== Compounds identified in human urine from people living along an urbanization gradient in Venezuela ==

Urine was collected on swabs from people in Venezuela living along an urbanization gradient, from city to jungle settlements, including Amerindian communities. Small molecules were analysed by reversed-phase liquid chromatography with tandem mass spectrometry and named by matching fragmentation spectra to reference libraries, so the list covers only molecules with library matches.

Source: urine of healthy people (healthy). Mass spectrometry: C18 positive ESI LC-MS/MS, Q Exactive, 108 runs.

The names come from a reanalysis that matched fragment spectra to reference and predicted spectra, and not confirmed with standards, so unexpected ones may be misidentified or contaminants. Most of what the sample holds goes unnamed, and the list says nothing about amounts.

{"Molecule": "N6-Threonylcarbamoyladenosine", "Runs found in": "100/108"}
{"Molecule": "Pantothenic acid", "Runs found in": "94/108"}
{"Molecule": "Glycocholic acid", "Runs found in": "90/108"}
{"Molecule": "Phenylacetylglutamic acid", "Runs found in": "89/108"}
{"Molecule": "pyroGlu-Pro", "Runs found in": "83/108"}
{"Molecule": "Indole-3-acetic acid", "Runs found in": "63/108"}
{"Molecule": "Indole-3-carboxylic acid", "Runs found in": "60/108"}
{"Molecule": "Enterolactone", "Runs found in": "55/108"}
{"Molecule": "Kynurenine", "Runs found in": "45/108"}
{"Molecule": "Glycolithocholic acid", "Runs found in": "35/108"}
{"Molecule": "Tetrahydroharman-3-carboxylic acid", "Runs found in": "34/108"}
{"Molecule": "Glutamine", "Runs found in": "31/108"}
{"Molecule": "Glycoursodeoxycholic acid", "Runs found in": "31/108"}
{"Molecule": "N-Acetylcysteine", "Runs found in": "26/108"}
{"Molecule": "Indolelactic acid", "Runs found in": "19/108"}
{"Molecule": "N6-Succinyladenosine", "Runs found in": "17/108"}
{"Molecule": "Riboflavin", "Runs found in": "17/108"}
{"Molecule": "Hippuric acid", "Runs found in": "13/108"}
{"Molecule": "Cholic acid", "Runs found in": "11/108"}
{"Molecule": "Cortisone", "Runs found in": "8/108"}
{"Molecule": "Phenylpropionylglycine", "Runs found in": "8/108"}
{"Molecule": "Glutamylphenylalanine", "Runs found in": "7/108"}
{"Molecule": "Phe-C8:0", "Runs found in": "7/108"}
{"Molecule": "Glu-C8:0", "Runs found in": "6/108"}

Many of the compounds are products of gut-microbial or host metabolism of aromatic amino acids that are excreted in urine, including phenylacetylglutamic acid, hippuric acid, indole-3-acetic acid, indolelactic acid and kynurenine. Glycine-conjugated bile acids and the lignan metabolite enterolactone are also identified.